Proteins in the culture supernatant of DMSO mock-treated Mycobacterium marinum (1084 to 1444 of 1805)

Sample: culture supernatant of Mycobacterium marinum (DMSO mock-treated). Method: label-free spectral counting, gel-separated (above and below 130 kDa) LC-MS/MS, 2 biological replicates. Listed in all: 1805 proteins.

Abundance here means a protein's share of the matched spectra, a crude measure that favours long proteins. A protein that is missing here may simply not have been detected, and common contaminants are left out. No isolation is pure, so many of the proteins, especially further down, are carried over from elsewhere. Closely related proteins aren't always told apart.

Rank	Gene name	Description	Amount (ppm)
1084	MMAR_3443	PPE family protein, PPE61_1	210
1085	dnaJ2		210
1086	ptpB	Phosphotyrosine protein phosphatase PtpB	210
1087	lprA	Lipoprotein LprA	210
1088	amiC_1	amidase	210
1089	amiA2	amidase	210
1090	MMAR_1255	Conserved protein	210
1091	MMAR_0827	Conserved protein	210
1092	bfrB	Ferritin	210
1093	fabD	Malonyl CoA-acyl carrier protein transacylase	210
1094	argD	Acetylornithine aminotransferase	210
1095	MMAR_0441	Uncharacterized protein	210
1096	MMAR_3453	cysteine-S-conjugate beta-lyase	210
1097	treX	Maltooligosyltrehalose synthase TreX	210
1098	fecB	FEIII-dicitrate-binding periplasmic lipoprotein FecB	200
1099	fadA6_1	Acetyl-CoA acetyltransferase FadA6_1	200
1100	MMAR_5056	Uncharacterized protein	200
1101	desA1_1	Acyl-[acyl-carrier protein] desaturase DesA1_1	200
1102	lpqW	Conserved lipoprotein LpqW	200
1103	ndh	NADH:ubiquinone reductase (non-electrogenic)	200
1104	MMAR_2325	WbqC-like protein family protein	200
1105	mce3C_1	MCE-family protein, Mce3C_1	200
1106	MMAR_0963	Conserved hypothetical membrane protein	200
1107	MMAR_0565	Conserved membrane protein	200
1108	MMAR_3063	Conserved hypothetical membrane protein	200
1109	ephC	Epoxide hydrolase EphC	200
1110	MMAR_2632	Conserved membrane protein	200
1111	MMAR_5253	Conserved protein	200
1112	MMAR_2762	Carboxymuconolactone decarboxylase-like domain-containing protein	200
1113	rsbW	Anti-sigma factor RsbW	200
1114	fadE36	Acyl-CoA dehydrogenase FadE36	200
1115	MMAR_0407	Conserved protein	200
1116	xthA	Exodeoxyribonuclease III protein XthA	200
1117	ppm1B	Bifunctional apolipoprotein N-acyltransferase/polyprenol monophosphomannose synthase	200
1118	thiE	Thiamine-phosphate synthase	200
1119	MMAR_2296	Conserved membrane protein	200
1120	MMAR_3685	Antitoxin VapB	200
1121	MMAR_5332	Oxidoreductase	200
1122	MMAR_2235	PE-PGRS family protein, PE16	200
1123	rnz	Ribonuclease Z	200
1124	MMAR_5150	Fido domain-containing protein	200
1125	MMAR_2543	Conserved hypothetical proline-rich protein	200
1126	panC	Pantothenate synthetase	190
1127	MMAR_3115	Phosphoglycerate mutase	190
1128	MMAR_p22	Abi-like protein	190
1129	cyp153A16	Cytochrome P450 153A16 Cyp153A16	190
1130	lexA	LexA repressor	190
1131	MMAR_1577	Hydrolase	190
1132	serB2	phosphoserine phosphatase	190
1133	pntB	NAD(P) transhydrogenase subunit beta	190
1134	aspB	Aminotransferase	190
1135	pgmA	Phosphoglucomutase PgmA	190
1136	MMAR_2929	Conserved hypothetical secreted protein	190
1137	MMAR_2772	Resuscitation-promoting factor-like protein	190
1138	MMAR_4048	Conserved secreted protein	190
1139	secF	Protein-export membrane protein SecF	190
1140	MMAR_3721	Trehalase	190
1141	MMAR_1130	PPE family protein	190
1142	MMAR_3948	Conserved hypothetical hydrolase	190
1143	tesB2	Acyl-CoA thioesterase 2	190
1144	gpm2	Phosphoglycerate mutase Gpm2	190
1145	fucA	L-fuculose-1-phosphate aldolase FucA	190
1146	purF	Amidophosphoribosyltransferase	190
1147	MMAR_3858	Helicase HerA-like C-terminal domain-containing protein	190
1148	ethA	FAD-containing monooxygenase EthA	190
1149	MMAR_1370	endopeptidase La	190
1150	MMAR_1997	Conserved hypothetical hydrolase	190
1151	adhE2	Zinc-dependent alcohol dehydrogenase AdhE2	190
1152	pfkA	ATP-dependent 6-phosphofructokinase	180
1153	MMAR_2403	Deacylase	180
1154	putA_2	Aldehyde dehydrogenase	180
1155	serB1	Phosphoserine phosphatase SerB1	180
1156	MMAR_3547	Serine/threonine-protein kinase transcriptional regulatory protein	180
1157	MMAR_2060	Catalase-related peroxidase	180
1158	aofH_1	Flavin-containing monoamine oxidase AofH_1	180
1159	omt_2	O-methyltransferase Omt_2	180
1160	MMAR_4094	Conserved hypothetical membrane protein	180
1161	MMAR_0672	Conserved protein	180
1162	aroK	Shikimate kinase	180
1163	MMAR_3818	Conserved protein	180
1164	MMAR_1964	S-adenosyl-L-methionine-dependent methyltransferase	180
1165	MMAR_4494	Conserved hypothetical secreted protein	180
1166	gloB	Glyoxalase II, GloB	180
1167	MMAR_0382	PE-PGRS family protein	180
1168	hpf	Ribosome hibernation promoting factor	180
1169	pabC	aminodeoxychorismate lyase	180
1170	MMAR_5379	Acyltransferase	180
1171	MMAR_3388	Conserved hypothetical carboxylase	180
1172	MMAR_1461	PPE family protein	180
1173	phoY2	Phosphate-specific transport system accessory protein PhoU	180
1174	MMAR_4057	Conserved Mce associated membrane protein	180
1175	cyaA	Adenylate cyclase, CyaA	180
1176	MMAR_5139	Uncharacterized protein	180
1177	sdhD	Succinate dehydrogenase (Hydrophobic membrane anchor subunit) SdhD	180
1178	moaB2	Pterin-4-alpha-carbinolamine dehydratase MoaB2	180
1179	MMAR_3875	PE-PGRS family protein	180
1180	lppZ	Conserved lipoprotein LppZ	180
1181	MMAR_2335	Predicted pyridoxal phosphate-dependent enzyme	180
1182	MMAR_4207	Conserved hypothetical membrane protein	180
1183	fadE26	Acyl-CoA dehydrogenase FadE26	180
1184	rphA	Ribonuclease PH	180
1185	MMAR_0883	Conserved membrane protein	180
1186	MMAR_3105	PE-PGRS family protein	180
1187	pknG	Serine/threonine-protein kinase PknG	180
1188	MMAR_4572	Bifunctional enzyme: 2-hydroxyhepta-2,4-diene-1,7-dioate isomerase (HHDD isomerase) + cyclase/dehydrase	180
1189	phoT	Phosphate-transport ATP-binding protein ABC transporter, PhoT	180
1190	nuoM	NADH dehydrogenase I (Chain M) NuoM (NADH-ubiquinone oxidoreductase chain M)	180
1191	MMAR_1793	Amidohydrolase-related domain-containing protein	180
1192	ribD	Bifunctional enzyme riboflavin biosynthesis protein RibD	180
1193	MMAR_1513	PPE family protein, PPE51	170
1194	MMAR_4645	Conserved protein	170
1195	sigH	RNA polymerase sigma factor	170
1196	MMAR_3757	Adenylate or guanylate cyclase	170
1197	MMAR_0647	Conserved secreted protein	170
1198	coaE	Dephospho-CoA kinase	170
1199	lpd_1	Dihydrolipoamide dehydrogenase Lpd_1	170
1200	MMAR_0287	Transcriptional regulatory protein	170
1201	fadD36	Fatty-acid-CoA synthetase, FadD36	170
1202	MMAR_1944	Fido domain-containing protein	170
1203	grpE	Protein GrpE	170
1204	MMAR_0876	CobQ/CobB/MinD/ParA nucleotide binding domain-containing protein	170
1205	MMAR_4366	Conserved protein	170
1206	upp	Uracil phosphoribosyltransferase	170
1207	MMAR_3587	Uncharacterized protein	170
1208	MMAR_4892	Peroxidase	170
1209	MMAR_1167	DUF742 domain-containing protein	170
1210	oppA	Periplasmic oligopeptide-binding lipoprotein OppA	170
1211	bioB	Biotin synthase	170
1212	pip	Proline iminopeptidase	170
1213	pdxH	Pyridoxine/pyridoxamine 5'-phosphate oxidase	170
1214	MMAR_4652	Transcriptional regulatory protein (Possibly marR-family)	170
1215	MMAR_4657	Conserved exported protein	170
1216	sixA	Phosphohistidine phosphatase SixA	170
1217	MMAR_0036	DNA-binding protein	170
1218	MMAR_1486	Two-component system response regulator	170
1219	wecE	Pyridoxal phosphate-dependent enzyme, WecE	170
1220	MMAR_4818	Short chain dehydrogenase/reductase	170
1221	MMAR_4303	Ubiquinone biosynthesis O-methyltransferase	170
1222	suhB	Inositol-1-monophosphatase	170
1223	MMAR_0216	Glutamine-transport ATP-binding protein ABC transporter	160
1224	MMAR_2721	Thioesterase domain-containing protein	160
1225	greA	Transcription elongation factor GreA	160
1226	MMAR_4406	Polyketide cyclase / dehydrase and lipid transport	160
1227	MMAR_5091	Heme oxygenase (mycobilin-producing)	160
1228	fbiA	Phosphoenolpyruvate transferase	160
1229	MMAR_1780	Conserved protein	160
1230	MMAR_0298	Conserved protein	160
1231	MMAR_1347	Ferritin-like domain-containing protein	160
1232	MMAR_2771	Cyclase	160
1233	rpmE	Large ribosomal subunit protein bL31	160
1234	MMAR_5292	UPF0145 protein MMAR_5292	160
1235	echA5	Enoyl-CoA hydratase, EchA5	160
1236	MMAR_1010	Transcription regulator, TetR family	160
1237	MMAR_2229	Putative gluconeogenesis factor	160
1238	MMAR_0557	Conserved protein	160
1239	ilvA	L-threonine dehydratase	160
1240	MMAR_1311	Diacylglycerol O-acyltransferase	160
1241	mca	Mycothiol S-conjugate amidase	160
1242	ephF	Epoxide hydrolase EphF	160
1243	echA15	Enoyl-CoA hydratase EchA15	160
1244	cysQ_1	3'(2'),5-bisphosphonucleoside 3'(2')-phosphohydrolase	160
1245	folP2	Dihydropteroate synthase	160
1246	MMAR_0661	Membrane oxidoreductase	160
1247	MMAR_0560	SnoaL-like domain-containing protein	160
1248	MMAR_0822	Exopolyphosphatase 1	160
1249	tyrA	Prephenate dehydrogenase TyrA	160
1250	MMAR_3586	Uncharacterized protein	160
1251	MMAR_5115	Monooxygenase	160
1252	MMAR_4821	Amidohydrolase-related domain-containing protein	160
1253	MMAR_1679	Conserved hypothetical membrane protein	160
1254	MMAR_3741	2,4-diaminopentanoate dehydrogenase C-terminal domain-containing protein	160
1255	mycP3	Membrane-anchored mycosin MycP3	160
1256	rsmG	Ribosomal RNA small subunit methyltransferase G	160
1257	lpqL_1	Lipoprotein aminopeptidase LpqL_1	150
1258	accA2	Biotin-dependent 3-methylcrotonyl-coenzyme A carboxylase alpha1 subunit	150
1259	MMAR_1393	Aminoglycoside phosphotransferase domain-containing protein	150
1260	leuC	3-isopropylmalate dehydratase large subunit	150
1261	MMAR_2941	non-specific serine/threonine protein kinase	150
1262	MMAR_5203	Conserved membrane protein	150
1263	zntA	Probable copper-exporting P-type ATPase V	150
1264	ctpI	Probable cation-transporting ATPase I	150
1265	fadD31	Acyl-AMP synthetase	150
1266	adhE	Zinc-type alcohol dehydrogenase (E subunit) AdhE	150
1267	MMAR_2164	Conserved hypothetical alanine and leucine rich protein	150
1268	MMAR_1465	Uncharacterized protein	150
1269	lpqN	Conserved lipoprotein, LpqN	150
1270	coaA	Pantothenate kinase	150
1271	MMAR_3132	Acyl-CoA dehydrogenase	150
1272	MMAR_1756	Biotin carboxyl carrier protein	150
1273	gmk	Guanylate kinase	150
1274	MMAR_1822	Transcriptional regulatory protein	150
1275	MMAR_5328	Uncharacterized protein	150
1276	MMAR_4084	Corrinoid adenosyltransferase	150
1277	MMAR_5079	Uncharacterized tRNA/rRNA methyltransferase MMAR_5079	150
1278	phrI	DNA photolyase, PhrI	150
1279	fadB5	Oxidoreductase FadB5	150
1280	MMAR_2025	SAM-dependent methyltransferase	150
1281	MMAR_1239	Transcriptional regulatory protein (Probably TetR-family)	150
1282	ctaD	Cytochrome c oxidase subunit 1	150
1283	MMAR_1718	2-hydroxyhepta-2,4-diene-1,7-dioate isomerase	150
1284	MMAR_3205	N-acetyltransferase domain-containing protein	150
1285	MMAR_3010	Conserved membrane protein	150
1286	yajC	Conserved membrane protein secretion factor YajC	150
1287	MMAR_1160	Nitroreductase	150
1288	MMAR_3158	Transcriptional regulatory protein (Probably TetR-family)	150
1289	mtn	adenosylhomocysteine nucleosidase	150
1290	MMAR_3261	Epimerase family protein	150
1291	hemL	Glutamate-1-semialdehyde 2,1-aminomutase	150
1292	MMAR_2322	Methyltransferase domain-containing protein	150
1293	MMAR_4770	Oxidase	150
1294	MMAR_4363	Carboxylic ester hydrolase	150
1295	MMAR_0087	N-acetyltransferase domain-containing protein	150
1296	lprM_1	MCE-family lipoprotein LprM_1	150
1297	murE	UDP-N-acetylmuramoyl-L-alanyl-D-glutamate--2,6-diaminopimelate ligase	150
1298	MMAR_4074	Thioredoxin	150
1299	MMAR_3396	Nitroreductase	150
1300	MMAR_2710	Haloalkane dehalogenase	150
1301	MMAR_1630	Transcriptional regulatory protein	150
1302	lppK	Conserved lipoprotein, LppK	150
1303	MMAR_4278	PE-PGRS family protein	150
1304	MMAR_0523	Urea amidolyase-related protein	150
1305	coaD	Phosphopantetheine adenylyltransferase	150
1306	MMAR_2009	Enamine/imine deaminase	150
1307	MMAR_4294	Conserved hypothetical secreted protein	150
1308	MMAR_1242	Transcriptional regulatory protein (Probably AsnC-family)	150
1309	fni	Isopentenyl-diphosphate delta-isomerase	150
1310	MMAR_2064	Fatty-acid-CoA ligase	140
1311	oxcA	Oxalyl-CoA decarboxylase OxcA	140
1312	MMAR_1015	Conserved membrane protein	140
1313	devB	6-phosphogluconolactonase	140
1314	MMAR_2496	Conserved protein	140
1315	MMAR_0551	Conserved transmembrane protein	140
1316	MMAR_5157	Conserved membrane protein	140
1317	MMAR_0667	Glycosyl hydrolase	140
1318	MMAR_0724	Conserved hypothetical membrane protein	140
1319	ndh_1	NADH:ubiquinone reductase (non-electrogenic)	140
1320	MMAR_2494	YcaO domain-containing protein	140
1321	MMAR_3081	Conserved protein	140
1322	MMAR_0062	Transcriptional regulatory protein (Probably GntR-family)	140
1323	xseA	Exodeoxyribonuclease 7 large subunit	140
1324	argE	Acetylornithine deacetylase ArgE	140
1325	MMAR_3433	Oxidoreductase	140
1326	ansA	asparaginase	140
1327	otsA	Trehalose-6-phosphate synthase	140
1328	MMAR_3527	ABM domain-containing protein	140
1329	metB	Cystathionine gamma-synthase	140
1330	coaX	Type III pantothenate kinase	140
1331	trpG	Anthranilate synthase component II TrpG	140
1332	dapB	4-hydroxy-tetrahydrodipicolinate reductase	140
1333	dapE	Succinyl-diaminopimelate desuccinylase	140
1334	MMAR_3349	Transcriptional regulatory protein	140
1335	MMAR_2918	Sulfurtransferase	140
1336	alr	Alanine racemase	140
1337	MMAR_4772	Conserved protein	140
1338	nuoH	NADH-quinone oxidoreductase subunit H	140
1339	MMAR_3631	acyl-CoA oxidase	140
1340	disA	DNA integrity scanning protein DisA	140
1341	rnj	Ribonuclease J	140
1342	fadE18_1	Acyl-CoA dehydrogenase FadE18_1	140
1343	MMAR_0106	(R)-hydratase	140
1344	murB	UDP-N-acetylenolpyruvoylglucosamine reductase	140
1345	MMAR_1673	Conserved transmembrane transport protein	140
1346	MMAR_0746	Tuberculin related peptide	140
1347	MMAR_4692	Conserved hypothetical secreted protein	140
1348	MMAR_2442	Conserved protein	140
1349	MMAR_1376	SnoaL-like domain-containing protein	140
1350	MMAR_0797	Transcriptional regulatory protein (Possibly TetR-family)	140
1351	MMAR_5276	Transcriptional regulatory protein (Probably AraC/XylS-family)	140
1352	MMAR_2317	Conserved hypothetical O-methyltransferase	140
1353	MMAR_4319	PPE family protein	140
1354	MMAR_0681	Acyl-coenzyme A thioesterase THEM4	140
1355	MMAR_1638	NADPH-dependent FMN reductase-like domain-containing protein	140
1356	fmt	Methionyl-tRNA formyltransferase	140
1357	MMAR_0846	Conserved transmembrane protein	140
1358	lpqM	Lipoprotein peptidase LpqM	140
1359	MMAR_1351	Peptidase metallopeptidase domain-containing protein	140
1360	MMAR_3649	Uncharacterized protein	140
1361	nth	Endonuclease III	140
1362	MMAR_3343	Transcriptional regulatory protein	140
1363	MMAR_2283	Conserved membrane protein	140
1364	MMAR_2570	Conserved hypothetical hydrolase/amidase	140
1365	purN	Phosphoribosylglycinamide formyltransferase	140
1366	MMAR_0898	Amidohydrolase 3 domain-containing protein	140
1367	MMAR_5232	Nucleoid-associated protein MMAR_5232	140
1368	pepE	Dipeptidase PepE	140
1369	helY	Probable helicase HelY	130
1370	MMAR_4019	Transcriptional regulatory protein	130
1371	MMAR_5021	4-hydroxy-2-oxovalerate aldolase 2	130
1372	amiC	amidase	130
1373	MMAR_3082	Conserved protein	130
1374	MMAR_0438	Zinc metalloprotease	130
1375	MMAR_2091	Acyltransferase	130
1376	pknF_3	non-specific serine/threonine protein kinase	130
1377	MMAR_1644	Baeyer-Villiger monooxygenase	130
1378	MMAR_4878	GCVT N-terminal domain-containing protein	130
1379	lldD1	Pre-mycofactocin synthase	130
1380	MMAR_4531	Exopolyphosphatase	130
1381	MMAR_2044	Conserved hypothetical membrane protein	130
1382	MMAR_2295	Conserved membrane protein	130
1383	thyX	Flavin-dependent thymidylate synthase	130
1384	gcvH	Glycine cleavage system H protein	130
1385	MMAR_4701	Conserved hypothetical secreted protein	130
1386	MMAR_4570	Putative S-adenosyl-L-methionine-dependent methyltransferase MMAR_4570	120
1387	MMAR_3144	Transcriptional regulatory protein (Possibly Acr-family)	120
1388	MMAR_2534	PPE family protein	120
1389	MMAR_1518	Conserved protein	120
1390	MMAR_0420	Conserved Mce associated protein	120
1391	rsbU	Regulator of sigma subunit, anti-anti-sigma factor RsbU	120
1392	MMAR_2976	NAD(P)/FAD-dependent oxidoreductase	120
1393	MMAR_4365	Conserved protein	120
1394	MMAR_4359	Cholesterol dehydrogenase	120
1395	mshC	L-cysteine:1D-myo-inositol 2-amino-2-deoxy-alpha-D-glucopyranoside ligase	120
1396	MMAR_1487	Conserved protein	120
1397	impA	Inositol-monophosphatase ImpA	120
1398	pdc	Alpha-keto-acid decarboxylase	120
1399	MMAR_0355	Transcriptional regulatory protein (Possibly TetR-family)	120
1400	sirR	Manganese transport regulator	120
1401	nfo	Probable endonuclease 4	120
1402	phoS3	Phosphate-binding protein	120
1403	MMAR_2707	Conserved regulatory protein	120
1404	MMAR_2775	Oxidoreductase	120
1405	MMAR_3090	Uncharacterized protein	120
1406	MMAR_2986	2-hydroxyhepta-2,4-diene-1,7-dioate isomerase	120
1407	wbbL1	dTDP-rha:A-D-Glcnac-diphosphoryl polyprenol A-3-L-rhamnosyl transferase, WbbL1	120
1408	mcr	Alpha-methylacyl-CoA racemase	120
1409	lipO	Esterase LipO	120
1410	murA	UDP-N-acetylglucosamine 1-carboxyvinyltransferase	120
1411	MMAR_5411	Luciferase-like domain-containing protein	120
1412	MMAR_0781	DUF779 domain-containing protein	120
1413	dnaJ	Chaperone protein DnaJ	120
1414	cmk	Cytidylate kinase	120
1415	MMAR_3345	DAGKc domain-containing protein	120
1416	MMAR_2260	Cycloserine biosynthesis protein DcsG	120
1417	cysD	Sulfate adenylyltransferase subunit 2	120
1418	mltG	Endolytic murein transglycosylase	120
1419	ercc3	DNA 3'-5' helicase	120
1420	pks16	Polyketide synthase Pks16	120
1421	ilvB1_1	acetolactate synthase	120
1422	fadD19	Medium/long-chain-fatty-acid--CoA/3-oxocholest-4-en-26-oate--CoA ligase	120
1423	arcA	Arginine deiminase	120
1424	mutT1	Hydrolase MutT1	120
1425	choD_1	Cholesterol oxidase	120
1426	MMAR_3543	Conserved membrane protein	120
1427	MMAR_0823	Conserved transmembrane protein	120
1428	MMAR_1314	Oxidoreductase	120
1429	MMAR_3692	Lysine N-acyltransferase MbtK	120
1430	rpmB2_1	Large ribosomal subunit protein bL28	120
1431	MMAR_2758	Conserved protein	120
1432	smpB	SsrA-binding protein	120
1433	MMAR_0370	PE family protein	120
1434	MMAR_3955	Conserved membrane protein	120
1435	rpoZ	DNA-directed RNA polymerase subunit omega	120
1436	MMAR_1995	Peroxynitrite isomerase 2	120
1437	MMAR_5216	Conserved hypothetical secreted protein	120
1438	MMAR_1624	Short-chain type dehydrogenase/reductase	120
1439	ethR	Transcriptional regulatory repressor protein (TetR-family) EthR	120
1440	tagA	DNA-3-methyladenine glycosylase I TagA	120
1441	MMAR_1677	Heme-binding protein	120
1442	MMAR_0350	Conserved protein	120
1443	galU	UTP--glucose-1-phosphate uridylyltransferase	110
1444	folB	7,8-dihydroneopterin aldolase	110